Title: Cant1, Soluble calcium-activated nucleotidase 1, Rattus norvegicus [Q8K4Y7]

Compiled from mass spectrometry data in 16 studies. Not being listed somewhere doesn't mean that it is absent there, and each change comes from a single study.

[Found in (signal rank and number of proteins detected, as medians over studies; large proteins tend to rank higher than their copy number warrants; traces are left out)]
• cerebrospinal fluid | #270 of 480 (1 study)
• R28 cells | #1100 of 4200 (1 study)
• submandibular gland | #2000 of 4700 (1 study)
• neurointermediate lobe of pituitary | #2700 of 7400 (2 studies, 2400 to 3000)
• prostate | #2000 of 3900 (1 study)
• RCS cells | #1900 of 3400 (1 study)
• cultured neuronal cells | #3000 of 6300 (1 study)
• glomerulus | #3300 of 6200 (1 study)
• NR8383 cells | #3400 of 6000 (1 study)
• bone marrow mesenchymal stromal cells | #4100 of 7300 (1 study)
• heart | #3900 of 6700 (1 study)
• heart primordium | #4400 of 7200 (1 study)
• kidney tubules | #4100 of 5900 (1 study)
• primitive heart tube | #4800 of 7100 (1 study)
• INS-1E cells | #5800 of 10000 (1 study)

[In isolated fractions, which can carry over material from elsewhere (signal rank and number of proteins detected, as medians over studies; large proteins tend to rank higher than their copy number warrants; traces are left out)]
• L6 myoblasts, membranes | #560 of 6200 (1 study)
• cultured neuronal cells, culture medium | #520 of 2900 (1 study)
• PC12 cells, culture medium | #550 of 1900 (1 study)

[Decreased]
• membrane-enriched fraction of rat L6 myoblast cell line differentiated into myotubes | 3 days of differentiation vs undifferentiated myoblasts | 1.4-fold (n=3)
• membrane-enriched fraction of rat L6 myoblast cell line differentiated into myotubes | 7-day myotubes vs undifferentiated myoblasts | 1.7-fold (n=3)
• rat alveolar macrophage NR8383 cells | iE-DAP (24 h) vs untreated | 1.9-fold (n=4)

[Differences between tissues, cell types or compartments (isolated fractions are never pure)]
• Rattus norvegicus | tubules vs glomeruli, after ex vivo perifusion | 2.5-fold lower (n=3)